calm1a (Calmodulin) in Danio rerio [Q6PI52]

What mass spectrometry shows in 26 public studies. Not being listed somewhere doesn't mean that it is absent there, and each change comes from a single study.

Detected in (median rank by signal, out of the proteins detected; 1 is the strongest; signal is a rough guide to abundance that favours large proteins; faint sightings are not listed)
- endothelial cells | #10 of 2000 (1 study)
- brain | #9 of 800 (1 study)
- larval trunk | #41 of 5700 (1 study)
- tectum and habenula | #22 of 720 (1 study)
- telencephalon | #22 of 420 (2 studies, 2 to 42)
- PAC2 cells | #120 of 6400 (1 study)
- atrium | #130 of 5300 (1 study)
- gut | #41 of 480 (1 study)
- eye | #94 of 1700 (2 studies, 75 to 110)
- ventricle | #220 of 5000 (1 study)
- heart ventricle | #82 of 440 (1 study)
- retina | #190 of 1300 (1 study)
- sperm | #360 of 4700 (1 study)
- liver | #280 of 3000 (2 studies, 200 to 370)
- testis | #170 of 1100 (1 study)
- medulla oblongata | #130 of 580 (1 study)
- embryo | #350 of 3800 (3 studies, 49 to 1400)
- larva | #230 of 1300 (3 studies, 43 to 770)
- heart | #260 of 1200 (1 study)
- heart atrium | #270 of 830 (1 study)
- gastrointestinal tract | #1100 of 1700 (1 study)

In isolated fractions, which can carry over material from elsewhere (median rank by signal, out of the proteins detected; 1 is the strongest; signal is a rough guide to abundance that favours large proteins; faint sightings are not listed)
- skeletal muscle, mitochondria | #150 of 1100 (1 study)
- retina photoreceptors, outer segments | #160 of 1000 (1 study)
- lens, nucleus | #200 of 1500 (1 study)
- lens, cortex | #270 of 1600 (1 study)

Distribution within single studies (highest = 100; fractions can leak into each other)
- fractions of heart ventricle: whole 100, half-decellularized extracellular matrix 18

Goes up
- day 28 (late stationary phase) vs day 4 (early exponential phase) — zebrafish PAC2 embryonic cell line cultured cells — 1.8-fold (n=3)